Title: Golgin-84 (C18C4.7) in Caenorhabditis elegans

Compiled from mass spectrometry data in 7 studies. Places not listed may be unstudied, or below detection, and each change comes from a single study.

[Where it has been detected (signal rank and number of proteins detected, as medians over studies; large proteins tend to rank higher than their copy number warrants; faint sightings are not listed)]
* young adult | no. 2000 of 4900 (1 study)
* whole animal | no. 2500 of 5200 (2 studies, 2300 to 2700)
* whole organism | no. 2500 of 5100 (3 studies, 1300 to 3400)

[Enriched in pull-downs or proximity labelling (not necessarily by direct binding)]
* DAF-16::TurboID pull-down vs control line pull-down, wild-type background [streptavidin pull-downs of biotinylated proteins from whole Caenorhabditis elegans animals]: 330-fold (n=3)
* DAF-16::TurboID pull-down in daf-2(e1370) vs control line pull-down [streptavidin pull-downs of biotinylated proteins from whole Caenorhabditis elegans animals]: 250-fold (n=3)